== MOS14 (Transportin MOS14) in Arabidopsis thaliana ==

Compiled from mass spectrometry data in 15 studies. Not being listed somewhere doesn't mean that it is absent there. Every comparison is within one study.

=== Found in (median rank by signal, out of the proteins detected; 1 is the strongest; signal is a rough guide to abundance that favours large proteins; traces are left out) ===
  embryo — #1200 of 1900 (1 study)
  seedling — #2500 of 5500 (4 studies, 2000 to 3800)
  leaf epidermis — #2100 of 3700 (1 study)
  root — #3100 of 6600 (5 studies, 2400 to 4500)
  seed — #3900 of 7800 (1 study)
  whole plant — #4900 of 7700 (2 studies, 2900 to 6800)

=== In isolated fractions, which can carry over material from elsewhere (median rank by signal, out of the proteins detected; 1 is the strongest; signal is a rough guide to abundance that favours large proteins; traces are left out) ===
  seed, polysomes — #1500 of 6400 (1 study)

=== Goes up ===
  imbibed (48 h) vs after-ripened seeds, monosomal fraction, in seeds of Arabidopsis thaliana accession Cvi-0: 4.2-fold (n=3)
  proUBQ10::sfGFP-MfnG (OMY-producing) vs wild type, in shoots of 14-day-old Arabidopsis thaliana seedlings grown on MS Gelzan plates: 1.6-fold (n=3)
  carbon starvation vs control with carbon, in atg5 knockout, in Arabidopsis thaliana plants: 1.8-fold (n=4)
  carbon starvation vs control with carbon, in atg7 knockout, in Arabidopsis thaliana plants: 1.7-fold (n=4)